== PA3794 – MFS transporter in Pseudomonas aeruginosa ==

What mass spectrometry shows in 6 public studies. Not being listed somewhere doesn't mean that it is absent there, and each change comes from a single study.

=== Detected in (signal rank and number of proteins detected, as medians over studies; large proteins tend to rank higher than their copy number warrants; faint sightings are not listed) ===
cultured cells (Pseudomonas aeruginosa with Pseudomonas phage WCHPA-P1): rank 1600 of 3400 (1 study)
cultured cells (Pseudomonas aeruginosa with Pseudomonas phage phiKZ): rank 1700 of 2700 (1 study)
cultured cells: rank 2200 of 3800 (4 studies, 1700 to 2700)

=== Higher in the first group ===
Pseudomonas aeruginosa clinical isolate LESB58 grown in cation-adjusted Mueller-Hinton broth; carbenicillin (4 h) vs untreated 4 h control: 2.8-fold (n=4)

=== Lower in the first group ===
Pseudomonas aeruginosa PAO1 cells; 10 µM D3 vs DMSO: 2-fold (n=4)

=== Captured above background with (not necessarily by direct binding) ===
streptavidin enrichments of D3 probe-labelled proteins from Pseudomonas aeruginosa PAO1 cells; 100 µM D3 probe enrichment vs DMSO: 2.7-fold (n=4)
streptavidin enrichments of D3 probe-labelled proteins from Pseudomonas aeruginosa PAO1 cells; 10 µM D3 probe enrichment vs DMSO: 2.9-fold (n=4)